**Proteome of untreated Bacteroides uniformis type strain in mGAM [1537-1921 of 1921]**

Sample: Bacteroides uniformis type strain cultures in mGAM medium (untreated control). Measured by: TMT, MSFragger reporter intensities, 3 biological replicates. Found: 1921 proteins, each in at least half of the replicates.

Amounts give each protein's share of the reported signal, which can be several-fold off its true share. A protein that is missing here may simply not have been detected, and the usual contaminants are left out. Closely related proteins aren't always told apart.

symbol	protein	amount (ppm)
BACUNI_02434	Peptidase M16 inactive domain protein	23
BACUNI_01481	Pentapeptide repeat protein	23
BACUNI_03864	Cell division protein FtsL	23
BACUNI_02426	Site-specific recombinase, phage integrase family	23
BACUNI_04457	Methyltransferase domain protein	23
BACUNI_04383	DUF3352 domain-containing protein	23
BACUNI_04199	ATPase/histidine kinase/DNA gyrase B/HSP90 domain protein	23
BACUNI_03781	DUF1735 domain-containing protein	23
prmC	peptide chain release factor N(5)-glutamine methyltransferase	23
BACUNI_01284	Secondary thiamine-phosphate synthase enzyme	23
BACUNI_03069	Arylsulfatase	23
BACUNI_00978	Heptosyltransferase	23
BACUNI_02953	Glycosyltransferase, group 1 family protein	22
BACUNI_04508	Polygalacturonase (Pectinase)	22
BACUNI_01834	Glycosyltransferase, group 2 family protein	22
BACUNI_00781	MutS domain V protein	22
BACUNI_02238	Glycosyltransferase, group 2 family protein	22
BACUNI_00720	YhcH/YjgK/YiaL family protein	22
BACUNI_03330	Glycoside hydrolase family 127 protein	22
hutH	Histidine ammonia-lyase	22
BACUNI_00968	Lipopolysaccharide biosynthesis protein	22
BACUNI_02742	Flavin reductase-like protein	22
BACUNI_02890	ABC transporter, ATP-binding protein	22
uvrC	UvrABC system protein C	22
BACUNI_01600	DUF6377 domain-containing protein	22
BACUNI_00692	MFS transporter, SP family	22
BACUNI_01168	Glycosyl hydrolase-like 10 domain-containing protein	22
BACUNI_03023	Ubiquitin carboxyl-hydrolase	22
BACUNI_04717	Uncharacterized protein	22
BACUNI_01474	Transcriptional regulator, AraC family	22
rpiB	Ribose-5-phosphate isomerase B	22
BACUNI_04544	Flavodoxin	22
BACUNI_02894	YncE family protein	22
BACUNI_03047	FAH family protein	22
BACUNI_00526	Bacteriophage CI repressor protein	21
trpD	Anthranilate phosphoribosyltransferase	21
hisB	Histidine biosynthesis bifunctional protein HisB	21
BACUNI_00913	Lipoprotein	21
BACUNI_04250	Efflux ABC transporter, permease protein	21
BACUNI_01299	Glyoxalase family protein	21
BACUNI_00408	DUF3575 domain-containing protein	21
BACUNI_01075	Peptidase, M28 family	21
BACUNI_02629	Transmembrane protein	21
BACUNI_00713	Uncharacterized protein	21
BACUNI_01201	Glycosyl hydrolase family 65 central catalytic domain protein	21
BACUNI_00322	histidine kinase	21
BACUNI_00342	ATPase domain-containing protein	21
BACUNI_03276	TonB-linked outer membrane protein, SusC/RagA family	21
BACUNI_03141	Glycosyl hydrolase family 2, sugar binding domain protein	21
BACUNI_01582	Peptidase, M23 family	20
BACUNI_01719	HD domain protein	20
BACUNI_01548	DNA helicase UvrB	20
BACUNI_03532	Alpha/beta fold hydrolase	20
BACUNI_04092	Hemolysin activation protein	20
BACUNI_03743	DUF4834 family protein	20
BACUNI_00679	DUF4296 domain-containing protein	20
BACUNI_02000	Phospholipase, patatin family	20
BACUNI_00603	RloB domain-containing protein	20
BACUNI_03621	4Fe-4S binding domain protein	20
BACUNI_00623	Fimbrillin family protein	20
BACUNI_04474	Radical SAM domain protein	20
BACUNI_03448	DUF3256 family protein	20
BACUNI_03254	Peptidase, M23 family	20
BACUNI_03917	Phosphate acetyl/butyryl transferase	19
BACUNI_02081	DUF4838 domain-containing protein	19
BACUNI_00331	DUF2795 domain-containing protein	19
BACUNI_02149	Uncharacterized protein	19
BACUNI_03687	Putative DNA-binding protein	19
BACUNI_00101	TonB-linked outer membrane protein, SusC/RagA family	19
BACUNI_01549	Ribosomal RNA small subunit methyltransferase E	19
hcp	Hydroxylamine reductase	19
BACUNI_00283	Uncharacterized protein	19
BACUNI_01661	Hydrolase, TatD family	19
BACUNI_00651	DUF4738 domain-containing protein	19
BACUNI_01068	SusD family protein	19
BACUNI_02012	Type I restriction enzyme HsdR protein N-terminal domain protein	18
BACUNI_01282	Transglycosylase SLT domain protein	18
BACUNI_01038	Alginate lyase domain-containing protein	18
BACUNI_04532	Outer membrane protein beta-barrel domain-containing protein	18
BACUNI_01869	Glutamine amidotransferase, class I	18
BACUNI_03795	Glycosyl hydrolase, family 43	18
BACUNI_00975	D,D-heptose 1,7-bisphosphate phosphatase	18
BACUNI_04600	LysR substrate binding domain protein	18
BACUNI_00061	TonB-linked outer membrane protein, SusC/RagA family	18
mgsA	Methylglyoxal synthase	18
BACUNI_01406	DUF4886 domain-containing protein	18
BACUNI_03506	Uncharacterized protein	18
ahpF	Alkyl hydroperoxide reductase, F subunit	18
rfbD	dTDP-4-dehydrorhamnose reductase	18
BACUNI_03058	Arylsulfatase	18
BACUNI_02098	Creatininase	18
BACUNI_03581	Radical SAM protein, TIGR01212 family	18
ppk1	Polyphosphate kinase	18
BACUNI_03678	DUF3822 family protein	18
BACUNI_03112	Peptidase, S8/S53 family	18
BACUNI_03331	Carbohydrate binding domain protein	18
aroQ	3-dehydroquinate dehydratase	18
BACUNI_03213	Uncharacterized protein	17
BACUNI_01544	3'-5' exonuclease	17
BACUNI_02460	Transporter, MotA/TolQ/ExbB proton channel family protein	17
BACUNI_01346	Lipocalin-like domain-containing protein	17
BACUNI_02567	Glycosyltransferase, group 1 family protein	17
nadK	NAD kinase	17
BACUNI_00694	Carbohydrate kinase, FGGY family protein	17
BACUNI_00183	SPFH/Band 7/PHB domain protein	17
BACUNI_04711	Periplasmic heavy metal sensor	17
BACUNI_04040	Transcriptional regulatory protein, C-terminal domain protein	17
BACUNI_03061	SusD family protein	17
BACUNI_00200	Putative alpha-1,2-mannosidase	17
dnaG	DNA primase	16
BACUNI_01498	FAD:protein FMN transferase	16
BACUNI_01433	Transglutaminase domain-containing protein	16
BACUNI_02050	Putative pre-16S rRNA nuclease	16
BACUNI_04294	GHMP kinase, N-terminal domain protein	16
BACUNI_00725	Integrase	16
BACUNI_01826	Transcriptional regulator, LacI family	16
BACUNI_01287	GDSL-like protein	16
BACUNI_04251	Efflux ABC transporter, permease protein	16
ispD	2-C-methyl-D-erythritol 4-phosphate cytidylyltransferase	16
cbiE	Precorrin-6y C5,15-methyltransferase (Decarboxylating), CbiE subunit	16
BACUNI_01526	DNA-binding helix-turn-helix protein	16
BACUNI_03635	DUF4435 domain-containing protein	16
BACUNI_01359	Hydrolase, NUDIX family	16
BACUNI_01145	TonB family domain protein	16
queC	7-cyano-7-deazaguanine synthase	16
BACUNI_01327	Transcriptional regulator, LuxR family	15
BACUNI_04510	Carbohydrate binding module (Family 6)	15
BACUNI_03070	Anaerobic sulfatase maturase	15
BACUNI_00336	GNAT family N-acetyltransferase	15
BACUNI_04535	Glycoside hydrolase, family 2	15
BACUNI_00251	DUF1343 domain-containing protein	15
BACUNI_02692	DUF2442 domain-containing protein	15
BACUNI_01567	beta-N-acetylhexosaminidase	15
trpC	indole-3-glycerol-phosphate synthase	15
BACUNI_00515	Methyltransferase domain protein	15
BACUNI_00558	Acetyltransferase, GNAT family	15
BACUNI_03446	DUF2179 domain-containing protein	15
BACUNI_01113	HMGL-like protein	15
BACUNI_00971	Putative glycerol phosphate lipoteichoic acid synthase 1	14
mltG	Endolytic murein transglycosylase	14
rlmH	Ribosomal RNA large subunit methyltransferase H	14
BACUNI_01023	SusD family protein	14
BACUNI_00766	Formiminotransferase-cyclodeaminase	14
BACUNI_02789	NAD dependent epimerase/dehydratase family protein	14
BACUNI_01167	ATP-grasp domain-containing protein	14
BACUNI_01092	SusD family protein	14
BACUNI_03976	DUF5723 domain-containing protein	14
pseF	Pseudaminic acid CMP-transferase	14
BACUNI_04719	Uncharacterized protein	14
BACUNI_04506	histidine kinase	14
BACUNI_00516	Cell division protein FtsX	14
BACUNI_03793	MutS domain V protein	14
BACUNI_03273	UPF0246 protein BACUNI_03273	14
BACUNI_01825	SAF domain protein	14
BACUNI_04620	DUF2490 domain-containing protein	14
BACUNI_01929	ABC transporter, ATP-binding protein	14
BACUNI_04394	ABC transporter, ATP-binding protein	13
BACUNI_01881	Nitrogen regulatory protein P-II	13
BACUNI_01951	histidine kinase	13
BACUNI_04671	Glycosyl hydrolase family 3 C-terminal domain protein	13
BACUNI_00936	Transcriptional regulator, LuxR family	13
BACUNI_01163	histidine kinase	13
BACUNI_04181	histidine kinase	13
BACUNI_00706	DUF4476 domain-containing protein	13
BACUNI_03087	Transmembrane protein	13
BACUNI_04255	Efflux ABC transporter, permease protein	13
BACUNI_02964	DUF6564 domain-containing protein	13
BACUNI_00671	DUF1893 domain-containing protein	13
BACUNI_01490	HTH luxR-type domain-containing protein	13
BACUNI_03127	ABC-2 type transporter	13
BACUNI_03369	Lipid A biosynthesis (KDO)2-(Lauroyl)-lipid IVA acyltransferase	13
BACUNI_01924	6-O-methylguanine DNA methyltransferase, DNA binding domain protein	12
BACUNI_01015	Carbohydrate-binding domain-containing protein	12
BACUNI_04279	Transporter, major facilitator family protein	12
mraZ	Transcriptional regulator MraZ	12
BACUNI_04437	TonB-dependent receptor plug domain protein	12
BACUNI_03415	Cytidine and deoxycytidylate deaminase zinc-binding region	12
BACUNI_02753	Occludin	12
BACUNI_01067	ADP-ribosylglycohydrolase family protein	12
BACUNI_03521	Hemerythrin HHE cation binding domain protein	12
BACUNI_02166	Histidine kinase	12
BACUNI_00624	Putative DNA-binding protein	12
BACUNI_04596	HTH cro/C1-type domain-containing protein	12
BACUNI_01259	Winged helix DNA-binding domain-containing protein	12
BACUNI_03215	SMI1/KNR4 family protein	12
mreC	Cell shape-determining protein MreC	12
BACUNI_03335	ATP-binding protein	12
BACUNI_00668	4Fe-4S binding domain protein	12
BACUNI_00333	DUF488 family protein	12
BACUNI_03904	Tetratricopeptide repeat protein	12
BACUNI_00167	Carbohydrate-binding protein	11
BACUNI_01301	Pseudouridine synthase, RluA family	11
BACUNI_00474	DUF2179 domain-containing protein	11
BACUNI_04621	Putative chloramphenicol O-acetyltransferase	11
BACUNI_02560	Glycosyltransferase, WecB/TagA/CpsF family	11
BACUNI_00231	ABC transporter, ATP-binding protein	11
mtgA	Biosynthetic peptidoglycan transglycosylase	11
cutC	PF03932 family protein CutC	11
BACUNI_01523	site-specific DNA-methyltransferase (adenine-specific)	11
BACUNI_03388	Transcriptional regulator, AraC family	11
BACUNI_03510	Virulence factor	11
BACUNI_01435	histidine kinase	11
uxaB	Altronate oxidoreductase	11
BACUNI_01106	Glycosyl hydrolase, family 43	11
recX	Regulatory protein RecX	11
dprA	DNA protecting protein DprA	11
BACUNI_01974	Translocation/assembly module TamB	11
BACUNI_03182	Uncharacterized protein	11
BACUNI_04289	Uncharacterized protein	11
anmK	Anhydro-N-acetylmuramic acid kinase	10
BACUNI_01090	Glycosyl hydrolase family 2, sugar binding domain protein	10
BACUNI_01126	Alpha-L-fucosidase	10
BACUNI_00642	tRNA1(Val) (adenine(37)-N6)-methyltransferase	10
BACUNI_02084	DUF4434 domain-containing protein	10
BACUNI_02395	Fibrobacter succinogene major paralogous domain protein	10
BACUNI_01434	Response regulator receiver domain protein	10
murQ	N-acetylmuramic acid 6-phosphate etherase	10
BACUNI_00464	Glycoside hydrolase family 97 protein	10
BACUNI_01937	Threonine/alanine tRNA ligase second additional domain protein	10
tilS	tRNA(Ile)-lysidine synthase	9.9
fucP	L-fucose:H+ symporter permease	9.9
holA	DNA polymerase III, delta subunit	9.8
BACUNI_00525	histidine kinase	9.8
BACUNI_01271	KamA family protein	9.6
BACUNI_00611	Helicase C-terminal domain protein	9.6
BACUNI_02352	DUF892 family protein	9.6
BACUNI_02199	Peptidyl-prolyl cis-trans isomerase	9.6
BACUNI_02845	Aminotransferase	9.6
BACUNI_04266	Tat pathway signal sequence domain protein	9.5
BACUNI_02773	Positive regulator of sigma(E), RseC/MucC	9.5
BACUNI_03351	Renal dipeptidase family protein	9.4
BACUNI_00281	LruC domain-containing protein	9.4
BACUNI_00111	Transcriptional regulator, LacI family	9.3
BACUNI_03933	DUF2975 domain-containing protein	9.3
BACUNI_02422	Tetratricopeptide repeat protein	9.3
BACUNI_00782	Transmembrane protein	9.3
BACUNI_02676	Uncharacterized protein	9.3
BACUNI_02311	RmuC domain protein	9.2
rnpA	Ribonuclease P protein component	9
folP	Dihydropteroate synthase	8.8
BACUNI_03522	Transcriptional regulator, LuxR family	8.7
BACUNI_04325	Dipeptide epimerase	8.7
BACUNI_03611	Lipoprotein	8.6
BACUNI_04502	SusD family protein	8.6
BACUNI_01484	Glycosyl hydrolase family 3 N-terminal domain protein	8.6
BACUNI_00063	DUF4945 domain-containing protein	8.6
BACUNI_03271	ATP-dependent DNA helicase, RecQ family	8.5
BACUNI_00286	Sigma factor regulatory protein, FecR/PupR family	8.4
BACUNI_01856	Glycosyltransferase, group 1 family protein	8.4
BACUNI_02138	Cyclic nucleotide-binding domain protein	8.4
BACUNI_00402	Efflux ABC transporter, permease protein	8.3
BACUNI_04605	YbbR-like protein	8.3
BACUNI_04309	Uncharacterized protein	8.3
BACUNI_00253	Fibronectin type III domain protein	8.2
BACUNI_04182	Endoglucanase	8.2
BACUNI_01500	PP-loop family protein	8.2
mgtE	Magnesium transporter MgtE	8.2
BACUNI_00192	Glycoside hydrolase family 127 protein	8.2
BACUNI_04262	Cytidine deaminase	8.1
BACUNI_01644	DUF6249 domain-containing protein	8
BACUNI_04287	Uncharacterized protein	8
BACUNI_03507	ATP-binding protein	7.9
BACUNI_01558	Transcriptional regulator, HxlR family	7.9
BACUNI_01323	OmpA-like domain-containing protein	7.9
BACUNI_00967	Glycosyltransferase, group 2 family protein	7.8
BACUNI_01485	Uncharacterized protein	7.7
BACUNI_01247	Transporter, small conductance mechanosensitive ion channel MscS family protein	7.7
BACUNI_01932	ABC-2 type transporter	7.4
BACUNI_04245	Efflux ABC transporter, permease protein	7.4
BACUNI_00144	histidine kinase	7.4
BACUNI_01860	Transporter	7.3
dapL	LL-diaminopimelate aminotransferase	7.3
BACUNI_00356	Glycosyl hydrolase family 26	7.2
BACUNI_03536	LuxR family transcriptional regulator	7.1
BACUNI_00383	Glycosyl hydrolase family 2, sugar binding domain protein	7
BACUNI_02843	histidine kinase	7
BACUNI_01407	Fibronectin type III domain protein	7
BACUNI_00062	SusD family protein	7
BACUNI_01831	Glycosyltransferase, group 2 family protein	6.9
BACUNI_00060	DUF2961 domain-containing protein	6.9
BACUNI_02867	site-specific DNA-methyltransferase (adenine-specific)	6.9
BACUNI_03511	Virulence factor SrfB	6.9
BACUNI_03418	Histidinol-phosphatase	6.8
BACUNI_01313	Uncharacterized protein	6.8
BACUNI_03796	Glycosyl hydrolase family 2, sugar binding domain protein	6.7
BACUNI_00646	Permease, YjgP/YjgQ family	6.6
BACUNI_01455	histidine kinase	6.6
BACUNI_04697	SMP-30/Gluconolaconase/LRE-like region	6.6
BACUNI_02755	HRDC domain protein	6.5
BACUNI_01283	Oxidoreductase, short chain dehydrogenase/reductase family protein	6.5
BACUNI_03605	Helicase ATP-binding domain-containing protein	6.5
BACUNI_00966	Glycosyltransferase	6.4
BACUNI_01281	Mg2+ transporter-C family protein	6.4
BACUNI_03690	NigD-like protein	6.3
BACUNI_04713	Sigma-70 region 2	6.3
BACUNI_01069	TonB-linked outer membrane protein, SusC/RagA family	6.2
BACUNI_01695	TrkA C-terminal domain protein	6.2
BACUNI_04259	Efflux ABC transporter, permease protein	6.1
BACUNI_03493	DUF3408 domain-containing protein	6.1
BACUNI_04007	Cellulose-binding Sde182 nucleoside hydrolase-like domain-containing protein	6
BACUNI_01861	Bacterial sugar transferase	6
BACUNI_04127	THUMP-like domain-containing protein	5.9
BACUNI_04054	Efflux ABC transporter, permease protein	5.9
BACUNI_03319	Protein FecR C-terminal domain-containing protein	5.9
sbcD	Nuclease SbcCD subunit D	5.7
BACUNI_02631	NlpC/P60 family protein	5.7
BACUNI_03107	WYL domain-containing protein	5.7
xerC	Tyrosine recombinase XerC	5.7
BACUNI_02728	ATPase/histidine kinase/DNA gyrase B/HSP90 domain protein	5.7
BACUNI_01004	Glycosyl hydrolase, family 88	5.6
BACUNI_03433	Glycosyl hydrolase family 3 C-terminal domain protein	5.4
BACUNI_03217	Integron integrase	5.4
BACUNI_04698	SMP-30/Gluconolaconase/LRE-like region	5.4
BACUNI_04290	Uncharacterized protein	5.3
BACUNI_00367	Putative DNA-binding protein	5.3
BACUNI_02457	Biopolymer transporter ExbD	5.2
BACUNI_03284	Glycosyl hydrolase family 20, catalytic domain protein	5.1
BACUNI_03610	GSCFA family protein	5.1
BACUNI_01608	Glycosyl hydrolase, family 18	5.1
BACUNI_03328	Glycoside hydrolase family 97 protein	5.1
BACUNI_00673	Bacterial surface antigen (D15) domain-containing protein	5
BACUNI_02827	SusD family protein	4.9
BACUNI_00371	SusD family protein	4.8
nrfA	Cytochrome c-552	4.8
hisA	1-(5-phosphoribosyl)-5-[(5-phosphoribosylamino)methylideneamino] imidazole-4-carboxamide isomerase	4.7
BACUNI_03680	Cardiolipin synthase	4.7
BACUNI_01552	Putative type IV conjugative transfer system protein TraL	4.6
BACUNI_00236	SusD family protein	4.6
BACUNI_00343	HipA-like C-terminal domain protein	4.6
BACUNI_02383	asparaginase	4.5
BACUNI_03438	TonB-linked outer membrane protein, SusC/RagA family	4.3
BACUNI_02549	Sigma-54 interaction domain protein	4.2
BACUNI_04530	Glycosyl hydrolase family 3 N-terminal domain protein	4.1
BACUNI_01554	Glycosyl hydrolase, family 31	4.1
BACUNI_02619	Polymerase nucleotidyl transferase domain-containing protein	4.1
BACUNI_03064	Glycoside hydrolase family 125 protein	4
BACUNI_02025	ABC transporter, ATP-binding protein	3.9
BACUNI_03086	BNR/Asp-box repeat protein	3.8
BACUNI_00284	SusD/RagB family nutrient-binding outer membrane lipoprotein	3.8
BACUNI_04513	SusD family protein	3.7
BACUNI_00248	VirE N-terminal domain protein	3.7
hutU	Urocanate hydratase	3.3
BACUNI_03524	Endoribonuclease L-PSP	3.2
BACUNI_02455	PBP domain-containing protein	3.2
BACUNI_00059	Carbohydrate kinase, FGGY family protein	3.2
rnhB	Ribonuclease HII	3.2
BACUNI_03519	Thioredoxin domain-containing protein	3.1
BACUNI_01612	histidine kinase	3
BACUNI_02359	YoaP-like domain-containing protein	2.9
BACUNI_00625	Fimbrillin family protein	2.9
BACUNI_03321	Heme chaperone HemW	2.8
BACUNI_04042	DUF4251 domain-containing protein	2.7
BACUNI_03885	CorA-like protein	2.6
BACUNI_04551	Histidine kinase A domain protein	2.6
BACUNI_03135	SusD family protein	2.6
BACUNI_03436	SusD family protein	2.5
BACUNI_03571	6-bladed beta-propeller	2.5
BACUNI_03312	Tetratricopeptide repeat protein	2.3
BACUNI_04310	Antitoxin SocA-like Panacea domain-containing protein	2.3
BACUNI_00107	Carbohydrate kinase, FGGY family protein	2.2
BACUNI_03562	AcrB/AcrD/AcrF family protein	2.2
BACUNI_02013	Beta-lactamase	2.2
BACUNI_03820	SusD family protein	2.1
hppA	Putative K(+)-stimulated pyrophosphate-energized sodium pump	2
BACUNI_01930	Transport permease protein	1.9
BACUNI_02828	TonB-linked outer membrane protein, SusC/RagA family	1.9
BACUNI_02432	MATE efflux family protein	1.9
BACUNI_04176	Glycosyl hydrolase family 9	1.9
BACUNI_03140	Beta-galactosidase	1.9
BACUNI_01439	4'-phosphopantetheinyl transferase domain-containing protein	1.7
BACUNI_00262	BadF/BadG/BcrA/BcrD ATPase family protein	1.7
BACUNI_01140	Polysaccharide deacetylase	1.7
BACUNI_02208	Putative YigZ family protein	1.7
BACUNI_02722	Site-specific recombinase, phage integrase family	1.6
BACUNI_04008	RND transporter, HAE1/HME family, permease protein	1.5
BACUNI_01400	Hydrolase, carbon-nitrogen family	1.5
BACUNI_03726	Para-aminobenzoate synthase component I	1.5
BACUNI_02418	Major fimbrial subunit protein N-terminal domain-containing protein	1.4
BACUNI_00401	ABC transporter, ATP-binding protein	1.3
BACUNI_03067	Putative alpha-1,2-mannosidase	1.2
BACUNI_03393	GLUG domain-containing protein	1.1
BACUNI_00590	Aminotransferase, class I/II	1
BACUNI_00592	DUF3737 family protein	0.94
BACUNI_00254	PQQ enzyme repeat protein	0.71
BACUNI_01847	SF4 helicase domain-containing protein	0.65